Title: Bos taurus Oxysterol-binding protein (OSBPL9)

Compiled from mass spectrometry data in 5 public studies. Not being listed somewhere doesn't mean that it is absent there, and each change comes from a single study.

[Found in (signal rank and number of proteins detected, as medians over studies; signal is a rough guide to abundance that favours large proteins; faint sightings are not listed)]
• oocytes  rank 520 of 840 (1 study)
• kidney  rank 1300 of 5200 (1 study)
• granulosa cells  rank 1300 of 4100 (1 study)
• submandibular gland  rank 1800 of 3100 (1 study)
• MDBK cells  rank 2000 of 3100 (1 study)
• MDBK cells (Bos taurus with Caprine alphaherpesvirus 1)  rank 2100 of 3100 (1 study)